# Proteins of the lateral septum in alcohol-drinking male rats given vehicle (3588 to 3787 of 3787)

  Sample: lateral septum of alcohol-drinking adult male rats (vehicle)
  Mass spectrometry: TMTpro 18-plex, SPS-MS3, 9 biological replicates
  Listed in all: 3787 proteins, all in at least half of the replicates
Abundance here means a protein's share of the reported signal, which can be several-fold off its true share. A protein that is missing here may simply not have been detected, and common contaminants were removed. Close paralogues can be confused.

symbol	accession	amount (ppm)
Znf148	Q62806	7.6
Pde11a	Q8VID6	7.6
Recql	Q6AYJ1	7.5
Cdc73	Q4V8C8	7.4
Dalrd3	Q641Y9	7.4
Pard3	Q9Z340	7.3
Mef2d	O89038	7.2
C5	P08650	7.2
Fstl1	Q62632	7.2
Pex3	Q9JJK4	7.1
Acvr1	P80201	7
Xab2	Q99PK0	7
Dnaaf3	D3ZCM9	7
Lgals3	P08699	6.9
Pbld	Q68G31	6.9
Syt10	O08625	6.9
Rpa2	Q63528	6.9
Mapk8ip2	G3V9M2	6.9
Q63003	Q63003	6.9
Ccdc181	Q6AYN9	6.8
Unc5d	F1LW30	6.7
Mest	Q6P5P5	6.6
Msmo1	O35532	6.6
Zhx2	Q80VX4	6.5
Ift70b	B2RYD6	6.5
Senp8	Q5FVJ8	6.5
Plek	Q4KM33	6.5
Aass	A2VCW9	6.5
Mid1ip1	Q6P7D5	6.4
Tcp11l2	Q568Z0	6.4
Prickle1	Q71QF9	6.3
Mboat2	Q3T1J2	6.3
Srfbp1	Q66H19	6.3
Q5RJT0	Q5RJT0	6.3
Nradd	Q8K5A9	6.2
Vhl	Q64259	6.2
Grm8	P70579	6.2
Spns1	Q2YDU8	6.1
Odf2	Q6AYX5	6.1
Parm1	Q6P9X9	6.1
Fam234a	Q5M7W6	6
Lpcat2	P0C1Q3	6
Fads2	Q9Z122	6
Scap	A2RRU4	5.9
Sts	P15589	5.9
Hrh1	P31390	5.9
Fmod	P50609	5.9
Tprn	Q5XHX2	5.8
Asic2	Q62962	5.8
Zc3hav1	Q8K3Y6	5.8
Cacng7	P62957	5.8
Grn	P23785	5.8
Tada1	Q5BJQ7	5.7
Prkab1	P80386	5.7
Magt1	O35777	5.7
Tdrd3	Q66HC1	5.7
Galt	P43424	5.6
Mapk7	P0C865	5.6
Tmem135	Q5U4F4	5.6
Smg9	Q5PQS6	5.5
Hdac3	Q6P6W3	5.5
Mrpl40	P83565	5.5
S100a4	P05942	5.5
Lrrc4	Q45R42	5.4
Cyb5r4	Q68EJ0	5.4
Arc	Q63053	5.4
Trub1	Q5M934	5.4
Gpr17	Q09QM4	5.3
Cdh23	P58365	5.2
Ptgr1	P97584	5.2
Oprl1	P35370	5.2
Sema5a	D3ZTD8	5.2
Mettl18	Q4KM84	5.1
F3	P42533	5
Polr2m	Q91XQ4	5
Ubtd1	Q68FV8	5
Gatc	D3ZY68	5
Igsf11	Q5U2P2	5
Ntn1	Q924Z9	4.9
Kti12	Q5I0L7	4.9
Unc119	Q62885	4.8
Mblac1	Q6AYD1	4.8
Chd6	D3ZA12	4.8
Rab3ip	Q62739	4.8
Pex13	D4A2Y9	4.7
Trip10	P97531	4.7
Ccnl2	Q5I0H5	4.7
Pafah2	P83006	4.7
Mettl26	Q497C3	4.7
Slit3	O88280	4.7
Ambp	Q64240	4.7
Ccdc134	Q5M862	4.6
Pigx	Q60GF7	4.6
Abcc5	Q9QYM0	4.6
Adam17	Q9Z1K9	4.6
Gabra5	P19969	4.6
Megf8	Q9QYP0	4.5
Met	P97523	4.5
Vezt	Q5XI52	4.5
Alas1	P13195	4.5
Ptpn2	P35233	4.4
Rsrc2	Q5PQR4	4.4
Ace	P47820	4.4
Dnmt1	Q9Z330	4.4
Rbm34	Q5M9F1	4.4
Slc35g2	Q5M7A3	4.3
Olfm3	P63057	4.3
Slc5a6	O70247	4.3
Mdk	Q9R1S9	4.3
Phkg2	P31325	4.2
Esrra	Q5QJV7	4.2
Emc10	Q6AYH6	4.1
Lzts2	Q3LUD4	4.1
Ptdss1	Q5PQL5	4.1
Gpld1	Q8R2H5	4.1
Sf3b4	Q6AYL5	4.1
Isy1	Q6AYB3	4.1
Serpind1	Q64268	4
Camk1g	Q7TNJ7	4
Mgat5	Q08834	4
Ndfip1	Q5U2S1	4
Igfbp6	P35572	3.9
Aqp1	P29975	3.9
Cln8	Q6AYM9	3.9
Tdrp	Q498E2	3.9
Gchfr	P70552	3.9
Trim35	Q5RKG6	3.9
Leo1	Q641X2	3.8
Plat	P19637	3.8
Josd1	Q5BJY4	3.8
Rnf146	Q5XIK5	3.7
Tamalin	Q8R4T5	3.7
Psmd10	Q9Z2X3	3.7
Tox4	Q99PM1	3.6
Kcna5	P19024	3.6
Scn3a	P08104	3.6
Q6AY72	Q6AY72	3.5
Fem1b	P0C6P7	3.5
Tgfbr2	P38438	3.5
Gmeb1	Q9QUZ8	3.4
Plcd4	Q62711	3.4
Tap1	P36370	3.4
Q5M888	Q5M888	3.3
Ddn	P50617	3.3
Chtop	Q498T2	3.3
Golph3l	Q66H74	3.2
Yif1b	Q6PEC3	3.1
Sgce	Q6YAT4	3.1
Cblb	Q8K4S7	3
Stk10	E9PTG8	3
Fbxo31	B2RYN2	2.9
Enpp1	Q924C3	2.9
Polr2e	B0BNE2	2.9
Pdzd2	Q9QZR8	2.9
Pag1	Q9JM80	2.7
Notch1	Q07008	2.7
Atxn3	O35815	2.6
Ncoa2	Q9WUI9	2.5
Rbp4	P04916	2.4
Ugdh	O70199	2.4
Ift46	Q6AXQ9	2.4
Nadsyn1	Q812E8	2.3
Jph4	Q69FB3	2.3
Trpm1	Q2WEA5	2.3
Ccdc39	D3Z8K2	2.3
Mxra8	Q5XI43	2.3
Tmem63c	D3ZNF5	2.2
Gas6	Q63772	2.1
Sdhaf2	Q5RJQ7	2.1
Stx3	Q08849	2
Tox2	Q76IQ7	1.9
Hcn4	Q9JKA7	1.9
Ankrd54	Q566C8	1.9
Prpf18	Q9JKB8	1.8
Alkbh5	D3ZKD3	1.8
Raver1	Q5XI28	1.7
Pcyt1b	Q9QZC4	1.6
Atp6v0c	P63081	1.6
Scaf1	Q63624	1.4
Pianp	Q5U2P6	1.3
Pop4	Q5M882	1.3
Ppp1r3e	P0C7L8	1.3
Anp32e	Q5XIE0	1.3
Slc22a5	O70594	1.2
Hgf	P17945	1.2
Rims3	Q9JIR3	1.2
Ppp1r11	Q6MFY6	1.1
Pex11a	O70597	1.1
Tmem177	Q4KM93	1.1
Prag1	D3ZMK9	1.1
Shc2	O70142	1.1
Nup35	Q68FY1	1.1
Cacna1g	O54898	1
Chrnb2	P12390	1
Wdsub1	Q5FVN8	0.97
Cdk5rap1	Q9JLH6	0.94
Acsm3	Q6SKG1	0.94
Git2	Q66H91	0.92
Trhr	Q01717	0.92
Mical2	D4A1F2	0.81